**Arabidopsis thaliana At5g16060 (Cytochrome c oxidase biogenesis protein Cmc1-like protein)**

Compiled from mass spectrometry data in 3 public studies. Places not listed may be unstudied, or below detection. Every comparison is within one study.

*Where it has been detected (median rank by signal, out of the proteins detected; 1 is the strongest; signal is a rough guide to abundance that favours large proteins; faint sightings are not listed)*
cell suspension culture — no. 2900 of 4800 (1 study)

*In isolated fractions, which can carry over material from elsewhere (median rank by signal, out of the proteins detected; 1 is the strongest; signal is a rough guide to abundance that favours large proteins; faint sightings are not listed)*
cell suspension culture, soluble fraction — no. 1500 of 6000 (1 study)

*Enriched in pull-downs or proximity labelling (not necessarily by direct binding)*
MTF BirA mitochondrial pull-down vs wild-type control pull-down, in streptavidin pull-downs of mitochondria from Arabidopsis thaliana root cell cultures: 2.6x (n=3)
mRACE pull-down of MTF-labelled mitochondria vs wild-type negative control, root cultures, in mRACE affinity purifications from Arabidopsis thaliana root cultures: 3.9x (n=3)